**FBN1 Uncharacterized protein, Gallus gallus**

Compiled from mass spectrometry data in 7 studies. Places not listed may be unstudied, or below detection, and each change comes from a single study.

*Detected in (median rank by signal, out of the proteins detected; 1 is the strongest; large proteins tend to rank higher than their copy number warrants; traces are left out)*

* bursa of Fabricius (Gallus gallus with Reticuloendotheliosis virus) — no. 120 of 5600 (1 study)
* breast muscle — no. 220 of 1300 (1 study)
* chondrogenic micromass culture — no. 1100 of 5900 (1 study)
* liver — no. 2000 of 5300 (1 study)
* midbrain — no. 4000 of 5800 (1 study)
* brain — no. 4400 of 6300 (1 study)

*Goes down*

* day 15 vs day 1 of chondrogenic culture — chondrogenic micromass cultures from chicken embryonic limb bud chondroprogenitor cells — 1.9x (n=3)

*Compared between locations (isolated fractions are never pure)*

* migrasomes (collagen) vs cell body — Gallus gallus embryo cells — 2.9x higher (n=3)
* migrasomes (trypsin) vs cell body — Gallus gallus embryo cells — 2.2x higher (n=2)